Title: alaS (Alanine--tRNA ligase), Bacteroides thetaiotaomicron [Q8A0M6]

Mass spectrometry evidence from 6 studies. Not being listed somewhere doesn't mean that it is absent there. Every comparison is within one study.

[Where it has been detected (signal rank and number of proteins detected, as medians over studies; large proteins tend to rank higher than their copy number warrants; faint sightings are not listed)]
- cultured cells | #310 of 1900 (4 studies, 150 to 390)
- cultured cells (Bacteroides thetaiotaomicron with Agathobacter rectalis) | #330 of 2000 (1 study)

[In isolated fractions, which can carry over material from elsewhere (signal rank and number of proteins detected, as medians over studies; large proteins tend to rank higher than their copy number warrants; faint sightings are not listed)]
- cultured cells, membranes | #360 of 3200 (1 study)

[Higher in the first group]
- glucose-6-phosphate dehydrogenase (BT1221) deletion vs wild type — outer membrane vesicles from cultures of Bacteroides thetaiotaomicron VPI-5482 — 5.8× (n=5)

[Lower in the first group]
- rokA (glucokinase) deletion vs wild type — whole cells of Bacteroides thetaiotaomicron VPI-5482 — 1.5× (n=5)